**Tc00.1047053509051.20, Amastin, putative, Trypanosoma cruzi**

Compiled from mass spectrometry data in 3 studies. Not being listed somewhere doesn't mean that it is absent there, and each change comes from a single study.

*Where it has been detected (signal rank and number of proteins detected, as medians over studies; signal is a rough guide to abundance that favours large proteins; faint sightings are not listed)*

* cultured cells  #670 of 2600 (2 studies, 430 to 910)
* epimastigotes  #1600 of 7500 (1 study)
* cultured cells (Trypanosoma cruzi with Rattus norvegicus)  #1900 of 3100 (1 study)

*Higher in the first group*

* metacyclic trypomastigotes vs epimastigotes [Trypanosoma cruzi Sylvio X10 metacyclic trypomastigotes purified from culture vs Trypanosoma cruzi Sylvio X10 epimastigotes from axenic culture]: 5-fold (n=4)

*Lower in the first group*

* cell-derived trypomastigotes vs epimastigotes [Trypanosoma cruzi Sylvio X10 cell culture-derived trypomastigotes from infected H9-C2 cardiomyocyte cultures vs Trypanosoma cruzi Sylvio X10 epimastigotes from axenic culture]: 1.7-fold (n=4)